## Mus musculus Mrps9 Small ribosomal subunit protein uS9m (entries 1 to 160 of 320)

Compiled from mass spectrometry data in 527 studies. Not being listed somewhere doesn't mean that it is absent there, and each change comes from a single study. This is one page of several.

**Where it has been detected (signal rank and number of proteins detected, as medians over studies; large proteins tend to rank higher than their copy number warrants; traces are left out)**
NSC-34 cells [#650 of 6300 (1 study)]
N9 microglia [#680 of 6300 (1 study)]
MH22a cells [#920 of 6300 (1 study)]
hepatocytes [#1100 of 6600 (3 studies, 900 to 2100)]
diaphragm [#1100 of 6100 (1 study)]
colon epithelium (Mus musculus with Citrobacter rodentium) [#1200 of 6300 (1 study)]
heart left ventricle [#990 of 4200 (5 studies, 880 to 1500)]
LLC cells [#1200 of 5500 (1 study)]
ML-1 cells [#1300 of 7000 (1 study)]
primary myoblasts [#1200 of 5000 (2 studies, 1100 to 1300)]
activated CD4+ T cells [#1200 of 4600 (2 studies, 1000 to 1400)]
B16-F10 cells [#1500 of 7400 (1 study)]
brown adipose tissue [#1200 of 4500 (10 studies, middle half 1100 to 1400)]
cortical astrocytes [#1400 of 6500 (1 study)]
muscle satellite cells [#930 of 2700 (1 study)]
cardiomyocytes [#780 of 1800 (3 studies, 710 to 1000)]
B16 cells [#1400 of 5600 (1 study)]
left ventricle [#1300 of 4700 (6 studies, 1100 to 1900)]
right ventricle [#1300 of 4900 (3 studies, 1100 to 1900)]
intestinal epithelial cells [#1600 of 7300 (1 study)]
intestinal organoids [#1400 of 5300 (2 studies, 1200 to 1700)]
left atrium [#1400 of 5300 (2 studies)]
kidney tubules [#1500 of 6100 (2 studies, 1400 to 1700)]
colon epithelial cells [#1400 of 4700 (5 studies, 660 to 2800)]
lymph node T cells [#1700 of 7000 (1 study)]
blood progenitor cells [#1900 of 8300 (1 study)]
right atrium [#1500 of 5500 (2 studies, 1500 to 1600)]
Neuro-2a cells [#1500 of 5200 (4 studies, 1300 to 1900)]
KP-1 cells [#1300 of 3600 (1 study)]
gastric epithelial cells [#1400 of 4400 (1 study)]
heart [#1400 of 4100 (27 studies, middle half 1200 to 1800)]
Th2 cells [#1800 of 7200 (2 studies, 1200 to 2500)]
Y1 cells [#1300 of 3400 (1 study)]
hepatoma cells [#2000 of 8600 (1 study)]
iKras PDAC cells [#1600 of 5100 (1 study)]
BV-2 cells [#1800 of 6100 (4 studies, 1500 to 2300)]
thoracic aorta [#2000 of 7900 (1 study)]
Ba/F3 cells [#1600 of 4900 (3 studies, 1500 to 2000)]
reprogrammed hepatocytes [#1400 of 3800 (1 study)]
astrocytes [#1900 of 6800 (2 studies, 1200 to 2600)]
neuroblastoma tumor [#2100 of 8200 (2 studies, 2000 to 2300)]
embryonic stem cells [#1700 of 5000 (24 studies, middle half 1600 to 2100)]
posterior presomitic mesoderm [#2100 of 7400 (1 study)]
fetal liver HSPCs [#1500 of 3800 (1 study)]
primary neurons [#2300 of 9200 (1 study)]
hematopoietic progenitor cells [#2000 of 6600 (1 study)]
gastruloids [#1700 of 5000 (1 study)]
mIMCD-3 cells [#1700 of 5100 (2 studies, 1500 to 2000)]
pancreatic cancer organoids [#1800 of 5100 (1 study)]
anterior presomitic mesoderm [#2200 of 7500 (1 study)]
mini-oocytes [#2000 of 6000 (1 study)]
immortalized bone marrow-derived macrophages [#1800 of 5100 (3 studies, 1400 to 2100)]
dorsal root ganglion [#2300 of 7900 (3 studies, 2000 to 3600)]
J774A.1 cells [#2000 of 5900 (1 study)]
LM3 cells [#2000 of 5800 (1 study)]
activated splenocytes [#1800 of 5000 (1 study)]
naive CD4+ T cells [#1600 of 3800 (1 study)]
somites [#2200 of 7500 (1 study)]
retinal progenitor cells [#1800 of 4700 (1 study)]
osteoclasts [#1500 of 3400 (1 study)]
pluripotent stem cells [#2200 of 7000 (1 study)]
skeletal muscle [#1700 of 4200 (6 studies, 1100 to 2700)]
Hoxb8 progenitor cells [#1800 of 4800 (1 study)]
IMG microglial cells [#2400 of 7700 (2 studies, 2100 to 2600)]
small intestine epithelium [#1800 of 4200 (2 studies, 1500 to 2000)]
proximal colon [#2100 of 5900 (1 study)]
distal colon [#2100 of 6000 (1 study)]
liver-recruited macrophages [#1900 of 4600 (1 study)]
kidney [#2100 of 5500 (22 studies, middle half 1800 to 2300)]
CLU177 cells [#1800 of 4100 (1 study)]
liver [#2000 of 5100 (70 studies, middle half 1700 to 2400)]
embryo [#2100 of 5700 (1 study)]
KPK cells [#1700 of 3700 (1 study)]
kidney medullary cells [#1800 of 4200 (1 study)]
RAW264.7 cells [#2000 of 5100 (4 studies, 1600 to 2200)]
thalamus [#2700 of 8800 (1 study)]
lung adenocarcinoma cells [#2100 of 5500 (1 study)]
C2C12 cells [#2200 of 6100 (2 studies, 1600 to 2800)]
colon [#2500 of 7500 (5 studies, 1900 to 4000)]
T cells [#2400 of 6800 (2 studies, 2100 to 2700)]
CD8+ T cells [#2300 of 6600 (13 studies, middle half 2000 to 3100)]
macrophages [#2100 of 5500 (2 studies, 2100 to 2200)]
cortical neurons [#2100 of 5500 (7 studies, 1300 to 4800)]
fibroblasts [#2300 of 6400 (2 studies, 2100 to 2500)]
jejunum [#2100 of 5400 (3 studies, 2000 to 3600)]
cytotoxic T cells [#2300 of 6600 (5 studies, 2100 to 3000)]
Pfa1 cells [#1900 of 4100 (1 study)]
ileum [#2300 of 6100 (1 study)]
BMA3.1A7 cells [#2200 of 5500 (1 study)]
skeletal muscle fibers [#1300 of 1800 (1 study)]
head [#2300 of 5800 (1 study)]
primary hepatocytes [#2100 of 4900 (2 studies, 2000 to 2200)]
cultured hippocampal neurons [#2000 of 4400 (1 study)]
neural stem cells [#1800 of 3700 (4 studies, 840 to 2800)]
TtT/GF cells [#1300 of 2000 (1 study)]
cancer-associated fibroblasts [#2200 of 5500 (1 study)]
heart infarct border zone [#1600 of 2900 (1 study)]
activated B cells [#2700 of 7800 (2 studies, 2600 to 2700)]
MIN6 cells [#2300 of 5600 (2 studies, 2000 to 2500)]
preCFU-E bone marrow progenitors [#2000 of 4400 (1 study)]
visceral adipose tissue [#2800 of 8700 (1 study)]
Hepa 1-6 cells [#2400 of 6100 (2 studies, 2100 to 2700)]
muscle [#1800 of 3500 (1 study)]
embryonic fibroblasts [#2500 of 6400 (21 studies, middle half 2000 to 2800)]
Purkinje cells [#1600 of 2600 (1 study)]
induced regulatory T cells [#1900 of 3800 (1 study)]
B cells [#2600 of 6800 (2 studies, 1900 to 3300)]
quadriceps muscle [#2100 of 4200 (2 studies, 1800 to 2300)]
E0771 cells [#2500 of 6000 (1 study)]
podocytes [#2800 of 7400 (1 study)]
muscle stem cells [#2500 of 5800 (2 studies, 1700 to 3300)]
bEnd.3 cells [#2400 of 5300 (2 studies, 2000 to 2800)]
hippocampal neurons [#2800 of 7300 (2 studies, 2200 to 3500)]
GT1-7 cells [#2100 of 4200 (1 study)]
calvarial osteoblasts [#2300 of 4800 (1 study)]
pre-B cells [#1800 of 3100 (1 study)]
tibialis anterior muscle [#1800 of 3000 (1 study)]
subcutaneous adipose tissue [#2600 of 6200 (2 studies, 2500 to 2700)]
immortalized macrophages [#2400 of 4900 (1 study)]
MutuDC cells [#2700 of 6400 (1 study)]
large intestine [#2900 of 7300 (1 study)]
bone marrow-derived macrophages [#2700 of 6300 (6 studies, 1700 to 3400)]
Th17 cells [#2600 of 6000 (1 study)]
CD4+ T cells [#2900 of 7100 (7 studies, 2000 to 3400)]
soleus muscle [#2400 of 4900 (4 studies, 2200 to 2800)]
pancreas [#3000 of 7400 (2 studies, 2400 to 3500)]
small cell lung cancer cells [#2600 of 5700 (1 study)]
cardiac outflow tract [#2700 of 6200 (1 study)]
naive CD8+ T cells [#2400 of 4700 (2 studies, 2300 to 2500)]
mast cells [#2900 of 6600 (1 study)]
intestinal crypts [#2200 of 4100 (1 study)]
adipose tissue [#2900 of 6500 (1 study)]
intestine [#3100 of 7600 (3 studies, 1700 to 3800)]
brain [#2700 of 5900 (30 studies, middle half 2400 to 3400)]
cortical neurons (Mus musculus with West Nile virus) [#2500 of 4800 (1 study)]
embryo head [#3100 of 7400 (1 study)]
Hoxb8-derived macrophages [#2600 of 5100 (2 studies, 2500 to 2700)]
mixed forebrain culture [#2100 of 3300 (1 study)]
tenocytes [#2800 of 6200 (1 study)]
stomach [#3100 of 7700 (3 studies, 2700 to 3300)]
small intestine [#2800 of 6000 (2 studies, 2300 to 3400)]
Pfa1 embryonic fibroblasts [#1900 of 2800 (1 study)]
prefrontal cortex [#2800 of 6200 (3 studies, 2300 to 3100)]
cortical cultures [#2400 of 4200 (1 study)]
blastocyst [#2400 of 4400 (3 studies, 2100 to 4100)]
spleen B cells [#2800 of 5900 (2 studies, 2800 to 2900)]
preMegE bone marrow progenitors [#2400 of 4200 (1 study)]
cecum [#2400 of 4200 (1 study)]
spinal cord [#2700 of 5400 (2 studies, 2000 to 3500)]
NIH-3T3 cells [#2700 of 5300 (6 studies, 1500 to 3400)]
glomerulus [#2700 of 5100 (2 studies, 2100 to 3200)]
T-cell blasts [#2400 of 4100 (1 study)]
NCU10K cells [#2300 of 3600 (1 study)]
forebrain [#3300 of 7600 (1 study)]
liver sinusoidal endothelial cells [#3100 of 6500 (1 study)]
cortical GFP-negative cells [#2600 of 4700 (1 study)]
cerebral cortex [#3100 of 6800 (7 studies, 2700 to 4400)]
natural killer cells [#2600 of 4600 (2 studies, 1900 to 3200)]
spermatocytes [#3200 of 7000 (1 study)]
AML12 cells [#2400 of 4100 (3 studies, 2400 to 2800)]